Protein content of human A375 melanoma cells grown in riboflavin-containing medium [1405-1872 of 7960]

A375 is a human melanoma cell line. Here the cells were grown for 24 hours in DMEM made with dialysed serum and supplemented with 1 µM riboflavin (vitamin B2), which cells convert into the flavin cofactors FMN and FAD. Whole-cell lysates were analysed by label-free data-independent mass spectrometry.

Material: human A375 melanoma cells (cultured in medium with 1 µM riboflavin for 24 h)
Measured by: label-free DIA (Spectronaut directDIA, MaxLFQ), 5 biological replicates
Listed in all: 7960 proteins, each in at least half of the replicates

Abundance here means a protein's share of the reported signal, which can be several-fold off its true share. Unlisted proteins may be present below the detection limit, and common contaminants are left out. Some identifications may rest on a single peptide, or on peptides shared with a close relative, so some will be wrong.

PRPF40A: 100 ppm; MYO1E: 100 ppm; ANPEP: 100 ppm; CDC123: 100 ppm; MRPL45: 100 ppm; IGF2BP2: 100 ppm; ENAH: 100 ppm; CHERP: 100 ppm; IRF2BP2: 100 ppm; COL4A2: 100 ppm; NAGK: 100 ppm; MRPS7: 100 ppm; CDK6: 100 ppm; LPCAT2: 99 ppm; POLR2E: 99 ppm; DNAJC2: 99 ppm.
PELP1: 99 ppm; YTHDF3: 99 ppm; IDH3B: 99 ppm; NKTR: 99 ppm; HIGD1A: 99 ppm; NUP133: 99 ppm; RBM22: 99 ppm; MARCKS: 99 ppm; YME1L1: 98 ppm; EXOSC8: 98 ppm; TNPO2: 98 ppm; MCMBP: 98 ppm; SCRN1: 98 ppm; ADPRS: 98 ppm; RTF1: 97 ppm; NAE1: 97 ppm.
AK6: 97 ppm; DTD1: 97 ppm; PREP: 97 ppm; MIX23: 97 ppm; TM9SF4: 97 ppm; GNL1: 97 ppm; ERBB2: 96 ppm; POP1: 96 ppm; ARPP19: 96 ppm; CYP11B2: 96 ppm; YKT6: 96 ppm; ELP3: 96 ppm; CFL2: 96 ppm; G3BP2: 96 ppm; DNM1: 96 ppm; UROD: 95 ppm.
ZC3H11A: 95 ppm; PGP: 95 ppm; SUCLA2: 95 ppm; MAP1S: 95 ppm; UTP20: 95 ppm; UQCRQ: 95 ppm; ATAD3B: 94 ppm; RTF2: 94 ppm; SLC35B2: 94 ppm; MAP2K3: 94 ppm; CLNS1A: 94 ppm; SPCS1: 94 ppm; GYS1: 94 ppm; HAPLN1: 94 ppm; TPM3: 94 ppm; RPL7L1: 94 ppm.
MANF: 94 ppm; BAX: 94 ppm; QKI: 94 ppm; SDHA: 93 ppm; TOE1: 93 ppm; EEA1: 93 ppm; SAP30BP: 93 ppm; ELOA: 93 ppm; CTSB: 93 ppm; B2M: 93 ppm; JMJD6: 92 ppm; IQGAP3: 92 ppm; TEX264: 92 ppm; NUP54: 92 ppm; ACACA: 92 ppm; UFD1: 92 ppm.
EBNA1BP2: 92 ppm; RNMT: 92 ppm; PIN1: 92 ppm; UNC45A: 92 ppm; TES: 92 ppm; FOXK1: 92 ppm; DHODH: 92 ppm; UQCRFS1: 92 ppm; KPNA4: 92 ppm; TSPO: 92 ppm; PPP4C: 91 ppm; CIAPIN1: 91 ppm; TBC1D15: 91 ppm; TIMP3: 91 ppm; SLC25A10: 91 ppm; DYNC1I2: 91 ppm.
H2BC20P/H2BC19P: 91 ppm; TIGAR: 91 ppm; POLR2L: 91 ppm; ERLIN1: 91 ppm; CISD2: 91 ppm; SLC30A7: 91 ppm; ZNF326: 91 ppm; RNF20: 91 ppm; WDR36: 91 ppm; KLC2: 90 ppm; COPS8: 90 ppm; STK24: 90 ppm; RPS27A: 90 ppm; NUP160: 90 ppm; NTMT1: 90 ppm; UTP18: 90 ppm.
CEBPZ: 90 ppm; OGT: 90 ppm; CCDC6: 90 ppm; RDX: 90 ppm; CDK11B: 90 ppm; ACY1: 90 ppm; TPT1: 90 ppm; TNKS1BP1: 90 ppm; IL13RA2: 89 ppm; RELA: 89 ppm; PWP2: 89 ppm; ZNF593: 89 ppm; PAF1: 89 ppm; NELFB: 89 ppm; DCUN1D5: 89 ppm; ENY2: 89 ppm.
OGDH: 89 ppm; RRP36: 89 ppm; U2AF1: 89 ppm; AKR1A1: 89 ppm; NCAPG: 89 ppm; DCAF13: 89 ppm; WDR3: 89 ppm; VRK1: 89 ppm; IRS2: 88 ppm; NOL9: 88 ppm; AQR: 88 ppm; POLD1: 88 ppm; KIF11: 88 ppm; TATDN1: 88 ppm; GATAD2B: 88 ppm; MKKS: 88 ppm.
TMEM258: 88 ppm; ME2: 88 ppm; RAB6A: 88 ppm; ITGB1: 88 ppm; TBRG4: 88 ppm; GNL2: 88 ppm; NACC1: 88 ppm; CCDC47: 87 ppm; IFI16: 87 ppm; RRP9: 87 ppm; ERAP1: 87 ppm; GTPBP4: 87 ppm; RTN3: 87 ppm; EXOSC3: 87 ppm; COPS7A: 87 ppm; SCFD1: 87 ppm.
XPO5: 87 ppm; PPP5C: 86 ppm; ADI1: 86 ppm; MT-ATP6: 86 ppm; ALG5: 86 ppm; DCTN1: 86 ppm; PRRC2A: 86 ppm; SNX1: 86 ppm; ATAD3A: 86 ppm; MTHFD1L: 86 ppm; MPG: 86 ppm; BRIX1: 86 ppm; CLPTM1: 86 ppm; SNRPF: 86 ppm; HEXB: 86 ppm; TJP2: 86 ppm.
GALE: 86 ppm; RALA: 85 ppm; SLC7A1: 85 ppm; ATP13A1: 85 ppm; HEXIM1: 85 ppm; ARL8B: 85 ppm; ISG20L2: 85 ppm; MBOAT7: 85 ppm; NUP153: 85 ppm; ESYT2: 85 ppm; AFF1: 85 ppm, found in 4 of 5; MRPS6: 85 ppm; PUS1: 85 ppm; ACAA2: 85 ppm; DCTN3: 85 ppm; KYNU: 85 ppm.
PTGFRN: 85 ppm; EIF2B4: 85 ppm; SNX2: 85 ppm; COPS5: 85 ppm; EXOSC2: 85 ppm; MRPL1: 85 ppm; OSBP: 85 ppm; BMS1: 85 ppm; LRATD2: 85 ppm; UBTF: 85 ppm; PALS2: 84 ppm; SMARCC1: 84 ppm; RNF40: 84 ppm; SLX9: 84 ppm; TM9SF2: 84 ppm; BAG2: 84 ppm.
ZC3H18: 84 ppm; PYGL: 84 ppm; SPTLC1: 84 ppm; SNX27: 84 ppm; GPAT3: 84 ppm; FHOD1: 84 ppm; DUSP12: 84 ppm; CRYZ: 84 ppm; RAB34: 83 ppm; CPSF2: 83 ppm; THYN1: 83 ppm; GIGYF2: 83 ppm; UTP3: 83 ppm; ALKBH4: 83 ppm; IGF2R: 83 ppm; OSTC: 83 ppm.
LIG1: 83 ppm; SUPT6H: 83 ppm; RBM26: 83 ppm; MCAM: 83 ppm; GBA1: 82 ppm; UBE2C: 82 ppm; UBE2A: 82 ppm; GTF3C1: 82 ppm; TMSB10: 82 ppm; JPT1: 82 ppm; RABGGTB: 82 ppm; ACOT9: 82 ppm; TUT7: 82 ppm; YRDC: 82 ppm; AMPD2: 82 ppm; PRIM1: 82 ppm.
EXOSC7: 82 ppm; PPWD1: 82 ppm; DRG2: 82 ppm; ESF1: 82 ppm; MCCC2: 81 ppm; EPS15L1: 81 ppm; SOX10: 81 ppm; ZNF598: 81 ppm; ARL2: 81 ppm; LYPLA2: 81 ppm; SCRIB: 81 ppm; MRPS16: 81 ppm; NUTF2: 81 ppm; TGOLN2: 81 ppm; ARF5: 81 ppm; LSM14A: 81 ppm.
UTP6: 80 ppm; PDP1: 80 ppm; CSTF3: 80 ppm; TRIO: 80 ppm; TBCC: 80 ppm; CARHSP1: 80 ppm; PPFIBP1: 80 ppm; CUL1: 80 ppm; RBM7: 80 ppm; EMD: 80 ppm; CTR9: 80 ppm; THBS1: 80 ppm; HAGH: 80 ppm; DDX49: 80 ppm; HSDL2: 80 ppm; SUPT5H: 79 ppm.
CWF19L1: 79 ppm; SEC22B: 79 ppm; PIR: 79 ppm; YARS2: 79 ppm; RPAP3: 79 ppm; NRBP1: 79 ppm; ACTR10: 79 ppm; NHERF1: 79 ppm; DDX50: 79 ppm; DYNC1LI2: 79 ppm; POLR2K: 79 ppm; GNAI2: 79 ppm; NDUFAF2: 79 ppm; PSMD9: 79 ppm; TUBGCP3: 79 ppm; LIG3: 78 ppm.
RFC3: 78 ppm; PDS5B: 78 ppm; LRRC40: 78 ppm; NDUFB4: 78 ppm; RCL1: 78 ppm; ISOC1: 78 ppm; TMX3: 78 ppm; PTPN23: 78 ppm; CELF1: 78 ppm; RHOT2: 78 ppm; SDAD1: 78 ppm; ANP32E: 78 ppm; POLR2H: 77 ppm; TBL3: 77 ppm; PRKCD: 77 ppm; TUBG1: 77 ppm.
ALDH16A1: 77 ppm; SMIM20: 77 ppm; FAM3C: 77 ppm; MRPS28: 77 ppm; SLC12A2: 77 ppm; SLC43A3: 77 ppm; CSPG4: 77 ppm; NEDD4L: 77 ppm; STX19: 77 ppm, found in 4 of 5; CEP170: 77 ppm; DECR1: 77 ppm; CGGBP1: 77 ppm; MMS19: 77 ppm; METAP2: 77 ppm; NGDN: 77 ppm; LARP4B: 77 ppm.
CEPT1: 77 ppm; TMEM167A: 77 ppm; NLE1: 76 ppm; ADD1: 76 ppm; CFAP20: 76 ppm; RAD50: 76 ppm; KPNA1: 76 ppm; ILKAP: 76 ppm; MARCKSL1: 76 ppm; NDUFS5: 76 ppm; GYG1: 76 ppm; NDUFA13: 76 ppm; EXOSC1: 76 ppm; ALAD: 76 ppm; MRPL22: 76 ppm; PAIP1: 76 ppm.
TPX2: 76 ppm; RRP1B: 76 ppm; AARSD1: 76 ppm; MGST2: 76 ppm; TNS3: 75 ppm; LUC7L3: 75 ppm; SLC38A2: 75 ppm; RMDN1: 75 ppm; MRPL41: 75 ppm; OGFOD1: 75 ppm; RPLP1: 75 ppm; EPHX1: 75 ppm; SEPHS1: 75 ppm; TSFM: 75 ppm; HLA-B: 75 ppm; ABR: 75 ppm.
RAB5A: 75 ppm; NDUFA10: 75 ppm; FBXL18: 75 ppm; MRPL46: 75 ppm; CYRIB: 75 ppm; MAPK3: 75 ppm; TMX2: 75 ppm; UBL4A: 75 ppm; RPS19BP1: 74 ppm; GATAD2A: 74 ppm; LRPAP1: 74 ppm; NPLOC4: 74 ppm; AAMP: 74 ppm; SDHB: 74 ppm; HARS2: 74 ppm; RIC8A: 74 ppm.
NUBP2: 74 ppm; PDPR: 74 ppm; SEC24A: 74 ppm; NDUFS7: 74 ppm; KRI1: 74 ppm; NUP35: 74 ppm; ROMO1: 74 ppm; PDLIM5: 74 ppm; NUP188: 74 ppm; BROX: 74 ppm; GOLGA2: 74 ppm; LUZP1: 74 ppm; TP53I3: 74 ppm; C8orf33: 73 ppm; NAP1L4: 73 ppm; SF3A2: 73 ppm.
ACAT2: 73 ppm; CSTF1: 73 ppm; METTL1: 73 ppm; TOR1AIP2: 73 ppm; ARID1A: 73 ppm; PARN: 73 ppm; MAVS: 73 ppm; GALK1: 73 ppm; CMTM7: 73 ppm; DHX38: 73 ppm; CKS1B: 73 ppm; POLR3C: 73 ppm; DBT: 73 ppm; ZC3HAV1: 73 ppm; MRE11: 73 ppm; NECAP2: 73 ppm.
SUPT4H1: 73 ppm; SRBD1: 73 ppm; SON: 73 ppm; MT-ATP8: 73 ppm; PRKAG1: 73 ppm; RAB3GAP2: 72 ppm; CHAF1B: 72 ppm; ELP1: 72 ppm; BRI3BP: 72 ppm; UFC1: 72 ppm; CASP3: 72 ppm; SLAIN2: 72 ppm; VMA21: 72 ppm; PDS5A: 72 ppm; CTBP1: 72 ppm; RTCA: 72 ppm.
ARPC1A: 72 ppm; DHX36: 72 ppm; CDK5: 72 ppm; CCDC59: 72 ppm; DNAAF5: 72 ppm; RARS2: 72 ppm; MRPL11: 72 ppm; FBXO4: 72 ppm; PRPF38A: 72 ppm; DCK: 72 ppm; PPP1R10: 72 ppm; SYNM: 71 ppm; CD47: 71 ppm; SIPA1: 71 ppm; POLR1G: 71 ppm; CRNKL1: 71 ppm.
COX6C: 71 ppm; ABCF3: 71 ppm; GRSF1: 71 ppm; IDH3G: 71 ppm; PLRG1: 71 ppm; P4HA1: 71 ppm; CAVIN3: 71 ppm; ASPH: 71 ppm; COA3: 71 ppm; MAGED2: 71 ppm; COPS6: 71 ppm; MRPS18B: 70 ppm; MRPL38: 70 ppm; WASL: 70 ppm; NTPCR: 70 ppm; TRIP12: 70 ppm.
SURF4: 70 ppm; GRHPR: 70 ppm; UBE2L3: 70 ppm; GLG1: 70 ppm; VPS4A: 70 ppm; HGS: 70 ppm; EIF2D: 70 ppm; RFC1: 70 ppm; AACS: 70 ppm; HEXA: 70 ppm; TXLNG: 70 ppm; ACAD9: 70 ppm; NT5C2: 69 ppm; BTF3L4: 69 ppm; SEC14L2: 69 ppm; WDR33: 69 ppm.
ANXA4: 69 ppm; MRPS17: 69 ppm; SMARCD1: 69 ppm; FDXR: 69 ppm.